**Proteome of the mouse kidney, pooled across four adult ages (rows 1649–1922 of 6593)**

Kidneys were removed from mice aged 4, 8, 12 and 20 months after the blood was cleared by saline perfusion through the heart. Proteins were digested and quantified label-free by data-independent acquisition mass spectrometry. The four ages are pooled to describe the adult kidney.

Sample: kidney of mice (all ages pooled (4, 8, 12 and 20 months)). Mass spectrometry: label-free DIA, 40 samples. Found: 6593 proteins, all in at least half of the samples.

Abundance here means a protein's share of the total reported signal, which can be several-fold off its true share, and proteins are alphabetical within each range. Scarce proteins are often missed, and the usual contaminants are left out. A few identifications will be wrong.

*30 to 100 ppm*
  Alanine--tRNA ligase, cytoplasmic (Aars1)
  ABC-type oligopeptide transporter ABCB9 (Abcb9)
  ATP-binding cassette sub-family C member 4 (Abcc4)
  ATP-binding cassette sub-family F member 1 (Abcf1)
  Abl interactor 1 (Abi1)
  Angiotensin-converting enzyme 2 (Ace2)
  Cytosolic acyl coenzyme A thioester hydrolase (Acot7)
  Medium-chain acyl-CoA ligase ACSF2, mitochondrial (Acsf2)
  Disintegrin and metalloproteinase domain-containing protein 10 (Adam10)
  Adenylosuccinate synthetase isozyme 2 (Adss2)
  Acylglycerol kinase, mitochondrial (Agk)
  Aminoacyl tRNA synthase complex-interacting multifunctional protein 1 (Aimp1)
  Aldo-keto reductase family 1 member B7 (Akr1b7)
  Aldose reductase-related protein 2 (Akr1b8)
  Aldehyde dehydrogenase family 16 member A1 (Aldh16a1)
  N-acetylglucosamine-6-phosphate deacetylase (Amdhd2)
  Annexin A1 (Anxa1)
  AP-2 complex subunit alpha-1 (Ap2a1)
  AP-3 complex subunit beta-1 (Ap3b1)
  DNA repair nuclease/redox regulator APEX1 (Apex1)
  Apoptosis inhibitor 5 (Api5)
  Armadillo repeat-containing protein 1 (Armc1)
  Actin-related protein 2/3 complex subunit 5-like protein (Arpc5l)
  Phospholipid-transporting ATPase IH (Atp11a)
  Bleomycin hydrolase (Blmh)
  BolA-like protein 1 (Bola1)
  Transcription factor BTF3 (Btf3)
  Mitotic checkpoint protein BUB3 (Bub3)
  Complement C4-B (C4b)
  Calpain-1 catalytic subunit (Capn1)
  Caveolin-1 (Cav1)
  Leukocyte surface antigen CD47 (Cd47)
  CD82 antigen (Cd82)
  CD9 antigen (Cd9)
  Hsp90 co-chaperone Cdc37 (Cdc37)
  Cadherin-related family member 5 (Cdhr5)
  Coiled-coil-helix-coiled-coil-helix domain-containing protein 2 (Chchd2)
  Charged multivesicular body protein 2a (Chmp2a)
  Charged multivesicular body protein 4b (Chmp4b)
  Mitochondrial disaggregase (Clpb)
  N-acylneuraminate cytidylyltransferase (Cmas)
  Collagen alpha-2(IV) chain (Col4a2)
  Coatomer subunit epsilon (Cope)
  COP9 signalosome complex subunit 5 (Cops5)
  COP9 signalosome complex subunit 6 (Cops6)
  Coatomer subunit zeta-1 (Copz1)
  Ubiquinone biosynthesis monooxygenase COQ6, mitochondrial (Coq6)
  Atypical kinase COQ8A, mitochondrial (Coq8a)
  Carboxypeptidase M (Cpm)
  Cysteine-rich protein 1 (Crip1)
  Casein kinase II subunit beta (Csnk2b)
  Cathepsin F (Ctsf)
  CXXC motif containing zinc binding protein (Czib)
  Dystroglycan 1 (Dag1)
  DAZ-associated protein 1 (Dazap1)
  Drebrin-like protein (Dbnl)
  m7GpppX diphosphatase (Dcps)
  Dynactin subunit 1 (Dctn1)
  Dynactin subunit 3 (Dctn3)
  Protein DDI1 homolog 2 (Ddi2)
  Probable ATP-dependent RNA helicase DDX17 (Ddx17)
  Probable ATP-dependent RNA helicase DDX6 (Ddx6)
  Density-regulated protein (Denr)
  H/ACA ribonucleoprotein complex subunit DKC1 (Dkc1)
  DnaJ homolog subfamily C member 11 (Dnajc11)
  DnaJ homolog subfamily C member 3 (Dnajc3)
  Dynein light chain roadblock-type 1 (Dynlrb1)
  Dynein light chain Tctex-type 3 (Dynlt3)
  Eukaryotic translation initiation factor 1A, X-chromosomal (Eif1ax)
  Eukaryotic translation initiation factor 2A (Eif2a)
  Eukaryotic translation initiation factor 2 subunit 2 (Eif2s2)
  Eukaryotic translation initiation factor 3 subunit D (Eif3d)
  Eukaryotic translation initiation factor 3 subunit H (Eif3h)
  Eukaryotic translation initiation factor 3 subunit L (Eif3l)
  Eukaryotic translation initiation factor 4H (Eif4h)
  Elongin-C (Eloc)
  ER membrane protein complex subunit 2 (Emc2)
  Band 4.1-like protein 1 (Epb41l1)
  Epithelial cell adhesion molecule (Epcam)
  Enhancer of rudimentary homolog (Erh)
  Eukaryotic peptide chain release factor subunit 1 (Etf1)
  Fatty acid-binding protein 5 (Fabp5)
  Constitutive coactivator of PPAR-gamma-like protein 1 (FAM120A)
  Fibrinogen alpha chain (Fga)
  Filamin-C (Flnc)
  Far upstream element-binding protein 1 (Fubp1)
  RNA-binding protein FXR1 (Fxr1)
  N-acetylgalactosamine-6-sulfatase (Galns)
  Glycine--tRNA ligase (Gars1)
  Trifunctional purine biosynthetic protein adenosine-3 (Gart)
  Glycerophosphodiester phosphodiesterase 1 (Gde1)
  Glutamine--fructose-6-phosphate aminotransferase [isomerizing] 1 (Gfpt1)
  GDP-L-fucose synthase (Gfus)
  Beta-galactosidase (Glb1)
  Glia maturation factor beta (Gmfb)
  Mannose-1-phosphate guanylyltransferase catalytic subunit beta (Gmppb)
  Golgi reassembly-stacking protein 2 (Gorasp2)
  Gephyrin (Gphn)
  COP9 signalosome complex subunit 1 (Gps1)
  Alanine aminotransferase 1 (Gpt)
  Beta-glucuronidase (Gusb)
  Histone deacetylase 1 (Hdac1)
  High mobility group protein B2 (Hmgb2)
  High mobility group protein B3 (Hmgb3)
  Non-histone chromosomal protein HMG-17 (Hmgn2)
  Protein Hook homolog 2 (Hook2)
  Iron-sulfur cluster co-chaperone protein HscB (Hscb)
  Heat shock-related 70 kDa protein 2 (Hspa2)
  Heat shock protein beta-1 (Hspb1)
  Protein HTATIP2 (Htatip2)
  Insulin-degrading enzyme (Ide)
  Isopentenyl-diphosphate Delta-isomerase 1 (Idi1)
  Interferon-induced transmembrane protein 3 (Ifitm3)
  Immunoglobulin kappa constant (Igkc)
  Inhibitor of nuclear factor kappa-B kinase subunit beta (Ikbkb)
  2-hydroxyacyl-CoA lyase 2 (Ilvbl)
  Immunity-related GTPase family M protein 1 (Irgm1)
  Iron-sulfur cluster assembly enzyme ISCU (Iscu)
  Integrin alpha-3 (Itga3)
  KN motif and ankyrin repeat domains 1 (Kank1)
  Lysine-specific histone demethylase 1A (Kdm1a)
  Kelch domain-containing protein 7A (Klhdc7a)
  Ragulator complex protein LAMTOR2 (Lamtor2)
  LIM and senescent cell antigen-like-containing domain protein 2 (Lims2)
  U6 snRNA-associated Sm-like protein LSm6 (Lsm6)
  U6 snRNA-associated Sm-like protein LSm7 (Lsm7)
  Putative RNA-binding protein Luc7-like 2 (Luc7l2)
  Core histone macro-H2A.2 (Macroh2a2)
  Alpha-mannosidase 2 (Man2a1)
  Amine oxidase [flavin-containing] A (Maoa)
  Mitogen-activated protein kinase 3 (Mapk3)
  Microtubule-associated protein RP/EB family member 1 (Mapre1)
  Methionine--tRNA ligase, cytoplasmic (Mars1)
  Methionine adenosyltransferase 2 subunit beta (Mat2b)
  Matrin-3 (Matr3)
  Methyl-CpG-binding protein 2 (Mecp2)
  LRP chaperone MESD (Mesd)
  Lactadherin (Mfge8)
  Major facilitator superfamily domain-containing 4B5 (Mfsd4b5)
  Ubiquitin carboxyl-terminal hydrolase MINDY-1 (Mindy1)
  Protein MIX23 (Mix23)
  Corrinoid adenosyltransferase MMAB (Mmab)
  Mannose-P-dolichol utilization defect 1 protein (Mpdu1)
  Mitochondrial inner membrane protein Mpv17 (Mpv17)
  Large ribosomal subunit protein mL37 (Mrpl37)
  Large ribosomal subunit protein mL38 (Mrpl38)
  Large ribosomal subunit protein mL45 (Mrpl45)
  Large ribosomal subunit protein bL9m (Mrpl9)
  Small ribosomal subunit protein uS14m (Mrps14)
  Small ribosomal subunit protein uS15m (Mrps15)
  Translation initiation factor IF-2, mitochondrial (Mtif2)
  Myotrophin (Mtpn)
  Murinoglobulin-1 (Mug1)
  Major vault protein (Mvp)
  c-Myc-binding protein (Mycbp)
  Nicotinate phosphoribosyltransferase (Naprt)
  SH2/SH3 adapter protein Nck1 (Nck1)
  Protein NDRG2 (Ndrg2)
  Protein NEDD1 (Nedd1)
  Na(+)/H(+) exchange regulatory cofactor NHE-RF2 (Nherf2)
  Nucleoside diphosphate kinase 3 (Nme3)
  Glycylpeptide N-tetradecanoyltransferase 1 (Nmt1)
  Sterol-4-alpha-carboxylate 3-dehydrogenase, decarboxylating (Nsdhl)
  Cytosolic purine 5'-nucleotidase (Nt5c2)
  Nuclear migration protein nudC (Nudc)
  NAD-capped RNA hydrolase NUDT12 (Nudt12)
  Bis(5'-nucleosyl)-tetraphosphatase [asymmetrical] (Nudt2)
  Nuclear transport factor 2 (Nutf2)
  Oxysterol-binding protein-related protein 8 (Osbpl8)
  Platelet-activating factor acetylhydrolase IB subunit alpha2 (Pafah1b2)
  Serine/threonine-protein kinase PAK 2 (Pak2)
  Programmed cell death protein 6 (Pdcd6)
  Peroxisomal membrane protein PEX14 (Pex14)
  Prefoldin subunit 2 (Pfdn2)
  D-3-phosphoglycerate dehydrogenase (Phgdh)
  Phospholipid scramblase 1 (Plscr1)
  Mitochondrial-processing peptidase subunit alpha (Pmpca)
  Polyribonucleotide nucleotidyltransferase 1, mitochondrial (Pnpt1)
  Amidophosphoribosyltransferase (Ppat)
  Peptidyl-prolyl cis-trans isomerase C (Ppic)
  Protein phosphatase 1H (Ppm1h)
  Protein phosphatase 1 regulatory subunit 12A (Ppp1r12a)
  Guanine nucleotide-exchange factor SEC12 (Preb)
  Phosphoribosyl pyrophosphate synthase-associated protein 1 (Prpsap1)
  26S proteasome non-ATPase regulatory subunit 4 (Psmd4)
  26S proteasome non-ATPase regulatory subunit 5 (Psmd5)
  Small ribosomal subunit protein mS39 (Ptcd3)
  Tyrosine-protein phosphatase non-receptor type 6 (Ptpn6)
  Receptor-type tyrosine-protein phosphatase kappa (Ptprk)
  Pituitary tumor-transforming gene 1 protein-interacting protein (Pttg1ip)
  Pyridine nucleotide-disulfide oxidoreductase domain-containing protein 2 (Pyroxd2)
  Glutamine--tRNA ligase (Qars1)
  Ras-related protein Rab-33B (Rab33b)
  Rap1 GTPase-GDP dissociation stimulator 1 (Rap1gds1)
  RNA-binding protein 14 (Rbm14)
  RNA-binding protein 47 (Rbm47)
  RNA-binding protein with multiple splicing (Rbpms)
  Retinol dehydrogenase 14 (Rdh14)
  Oligoribonuclease, mitochondrial (Rexo2)
  Rho-related GTP-binding protein RhoC (Rhoc)
  Mitochondrial Rho GTPase 1 (Rhot1)
  Mitochondrial Rho GTPase 2 (Rhot2)
  Regulator of microtubule dynamics protein 1 (Rmdn1)
  Ribonuclease T2-A (Rnaset2a/Rnaset2b)
  E3 ubiquitin-protein ligase RNF181 (Rnf181)
  RNA-binding protein with serine-rich domain 1 (Rnps1)
  Roundabout homolog 1 (Robo1)
  Protein S100-A13 (S100a13)
  SAP domain-containing ribonucleoprotein (Sarnp)
  Saccharopine dehydrogenase-like oxidoreductase (Sccpdh)
  Syndecan-4 (Sdc4)
  Sec24-related gene family, member C (S. cerevisiae) (Sec24c)
  Selenide, water dikinase 1 (Sephs1)
  Septin-9 (Septin9)
  SERPINE1 mRNA-binding protein 1 (Serbp1)
  Serine protease inhibitor A3K (Serpina3k)
  Leukocyte elastase inhibitor A (Serpinb1a)
  Serpin H1 (Serpinh1)
  Splicing factor 3B subunit 6 (Sf3b6)
  Sideroflexin-5 (Sfxn5)
  Serine/threonine-protein kinase Sgk2 (Sgk2)
  Sedoheptulokinase (Shpk)
  NAD-dependent protein deacetylase sirtuin-2 (Sirt2)
  Solute carrier family 15 member 2 (Slc15a2)
  Monocarboxylate transporter 1 (Slc16a1)
  Solute carrier family 22 member 13 (Slc22a13)
  Solute carrier family 25 member 35 (Slc25a35)
  Solute carrier family 2, facilitated glucose transporter member 1 (Slc2a1)
  Sodium- and chloride-dependent taurine transporter (Slc6a6)
  b(0,+)-type amino acid transporter 1 (Slc7a9)
  Cyclic GMP-AMP phosphodiesterase SMPDL3A (Smpdl3a)
  U5 small nuclear ribonucleoprotein 200 kDa helicase (Snrnp200)
  Small nuclear ribonucleoprotein F (Snrpf)
  NHP2-like protein 1 (Snu13)
  Sorting nexin-9 (Snx9)
  Extracellular superoxide dismutase [Cu-Zn] (Sod3)
  Sorbin and SH3 domain-containing protein 1 (Sorbs1)
  Signal recognition particle subunit SRP54 (Srp54)
  Lupus La protein homolog (Ssb)
  Stomatin-like protein 2, mitochondrial (Stoml2)
  Syntaxin-binding protein 2 (Stxbp2)
  Syntaxin-binding protein 3 (Stxbp3)
  Activated RNA polymerase II transcriptional coactivator p15 (Sub1)
  Small ubiquitin-related modifier 1 (Sumo1)
  Tubulin-folding cofactor B (Tbcb)
  Transcription elongation factor A protein 1 (Tcea1)
  Tubulo-interstitial nephritis antigen (Tinag)
  Transmembrane protein 65 (Tmem65)
  Transmembrane protein 9B (Tmem9b)
  Transmembrane and immunoglobulin domain-containing protein 1 (Tmigd1)
  Trimethyllysine dioxygenase, mitochondrial (Tmlhe)
  Thioredoxin-related transmembrane protein 1 (Tmx1)
  Tumor necrosis factor alpha-induced protein 8 (Tnfaip8)
  Tumor protein D54 (Tpd52l2)
  Tropomyosin beta chain (Tpm2)
  Transformer-2 protein homolog beta (Tra2b)
  Trafficking protein particle complex subunit 3 (Trappc3)
  Tetratricopeptide repeat protein 9C (Ttc9c)
  Tubulin--tyrosine ligase-like protein 12 (Ttll12)
  Thioredoxin, mitochondrial (Txn2)
  UDP-N-acetylhexosamine pyrophosphorylase (Uap1)
  Uridine phosphorylase 1 (Upp1)
  General vesicular transport factor p115 (Uso1)
  Vesicle-associated membrane protein 2 (Vamp2)
  Pantetheinase (Vnn1)
  Vacuolar protein-sorting-associated protein 25 (Vps25)
  Vacuolar protein sorting-associated protein 45 (Vps45)
  Vacuolar protein sorting-associated protein 4B (Vps4b)
  Vacuolar protein sorting-associated protein VTA1 homolog (Vta1)
  von Willebrand factor A domain-containing protein 5A (Vwa5a)
  WASH complex subunit 4 (Washc4)
  Protein YIPF5 (Yipf5)
  Zinc finger protein 706 (Znf706)
  Zyxin (Zyx)